hpnD – Presqualene diphosphate synthase, Zymomonas mobilis [H2VFR7]

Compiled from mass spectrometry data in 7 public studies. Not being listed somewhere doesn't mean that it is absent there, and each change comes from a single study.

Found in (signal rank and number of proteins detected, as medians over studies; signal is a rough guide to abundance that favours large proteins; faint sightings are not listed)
cultured cells — no. 530 of 1500 (7 studies, 280 to 650)

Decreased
cell pellets of Zymomonas mobilis ZM4 expressing Caulobacter crescentus glycosyl hydrolase GH3 | cellobiose-adapted growth vs glucose growth | 1.6-fold (n=3)
Zymomonas mobilis ZM4 cells grown in rich medium with glucose | aerobic vs anaerobic growth, rich medium, growth phase | 1.5-fold (n=3)
Zymomonas mobilis ZM4 cells grown in rich medium with glucose | aerobic vs anaerobic growth, rich medium, stationary phase | 3.6-fold (n=3)
Zymomonas mobilis ZM4 cultures grown anaerobically | 100% hydrolysate vs minimal medium | 1.9-fold (n=3)
Zymomonas mobilis ZM4 cultures grown anaerobically | 0.15 M isobutanol vs untreated minimal medium | 1.6-fold (n=4)